## Mycobacterium tuberculosis mce1D – Mce-family protein Mce1D

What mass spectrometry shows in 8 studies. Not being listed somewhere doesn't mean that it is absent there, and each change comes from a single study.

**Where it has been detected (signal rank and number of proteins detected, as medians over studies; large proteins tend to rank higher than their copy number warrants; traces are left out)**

  cultured cells: #550 of 2100 (8 studies, middle half 310 to 1100)

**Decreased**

  cell lysate of Mycobacterium tuberculosis clinical isolate S169 cultures | acid stress pH 4.5 vs pH 6.5 | 1.6x (n=3)
  cell pellets of Mycobacterium tuberculosis cultures | streptomycin and telaprevir vs streptomycin alone | 1.5x (n=3)